# ST 28:2;O;S

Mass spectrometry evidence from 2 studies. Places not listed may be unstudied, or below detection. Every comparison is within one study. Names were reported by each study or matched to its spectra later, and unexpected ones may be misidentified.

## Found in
* liver (Mus musculus)  1 study
* liver tumor (Mus musculus)  1 study

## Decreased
* lauric acid-rich diet vs normal chow, both with vehicle [plasma of female mice with experimental autoimmune encephalomyelitis]: 6x (n=9)
* SART1 knockout liver tumors vs wild type liver, at 18 months [liver tumors of male Alb-Cre mice aged 18 months vs livers of male Alb-Cre mice aged 18 months]: 2.7x (n=3)